# Polar metabolite differences between mouse kidney and liver

Kidney and liver tissue from C57BL/6 mice were extracted in the same way and compared. The extraction used cold methanol buffer with ascorbate and the thiol-capping reagent DTNB, and metabolites were measured by hydrophilic-interaction LC-MS. The two organs divide many metabolic tasks between them. For example, the kidney makes guanidinoacetate, and the liver methylates it to creatine.

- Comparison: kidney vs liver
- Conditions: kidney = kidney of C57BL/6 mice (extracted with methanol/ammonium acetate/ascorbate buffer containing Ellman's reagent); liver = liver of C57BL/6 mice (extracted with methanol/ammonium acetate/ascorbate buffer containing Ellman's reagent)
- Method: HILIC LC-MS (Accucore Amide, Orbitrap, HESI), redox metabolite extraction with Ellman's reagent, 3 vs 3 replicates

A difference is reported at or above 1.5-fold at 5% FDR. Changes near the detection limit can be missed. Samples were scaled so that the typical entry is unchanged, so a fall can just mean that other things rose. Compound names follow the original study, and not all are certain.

Of 86 compounds compared, 18 were higher and 19 lower in “kidney” than in “liver”.

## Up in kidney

| compound | fold change | consistent replicates |
| --- | --- | --- |
| Guanidoacetic acid | 22× | 3/3 |
| Pantothenic acid | 7.3× | 3/3 |
| Phosphoethanolamine | 6.2× | 3/3 |
| Aspartic acid | 5.8× | 3/3 |
| Hypoxanthine | 3.9× | 3/3 |
| Creatine | 3.8× | 3/3 |
| Hydroxyproline or 5-Aminolevulinic acid | 3.8× | 3/3 |
| 3-Ureidopropionic acid | 3.2× | 3/3 |
| Uridine | 3.1× | 3/3 |
| Asparagine | 2.9× | 3/3 |
| Cytosine | 2.8× | 3/3 |
| Glutamic acid | 2.8× | 3/3 |
| Creatinine | 2.5× | 3/3 |
| 2-Hydroxyglutaric acid | 2.5× | 3/3 |
| Adenosine | 2.3× | 3/3 |
| 5'-Methylthioadenosine | 2× | 3/3 |
| IMP | 1.9× | 3/3 |
| Methionine | 1.8× | 3/3 |

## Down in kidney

| molecule | fold change | consistent replicates |
| --- | --- | --- |
| Choline | 6.5× | 3/3 |
| N-Acetylglutamic acid | 6× | 3/3 |
| Acetyl-CoA | 5.3× | 3/3 |
| S-Adenosylhomocysteine | 3.6× | 3/3 |
| Uric acid | 3.4× | 3/3 |
| Glucose 6-phosphate | 3.1× | 2/2 |
| Acetylglutamine | 3.1× | 3/3 |
| Glucose 1-phosphate | 3× | 2/2 |
| UMP | 2.6× | 3/3 |
| Glycerol 3-phosphate | 2.6× | 3/3 |
| Glutamine | 2.6× | 3/3 |
| Pipecolic acid | 2.4× | 3/3 |
| Pentose phosphate | 2× | 3/3 |
| Isoleucine | 1.9× | 3/3 |
| Proline | 1.8× | 3/3 |
| Citrulline | 1.7× | 3/3 |
| Picolinic acid | 1.7× | 3/3 |
| UDP-N-acetylglucosamine | 1.6× | 3/3 |

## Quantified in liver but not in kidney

| metabolite | replicates detected |
| --- | --- |
| dTMP | 3/3 |

Guanidinoacetate is about 22-fold higher in kidney, consistent with renal synthesis of this creatine precursor. On the liver side are glucose 6-phosphate, glucose 1-phosphate and glycerol 3-phosphate, along with N-acetylglutamate, the activator of the urea cycle, and citrulline. These reflect hepatic carbohydrate and nitrogen metabolism.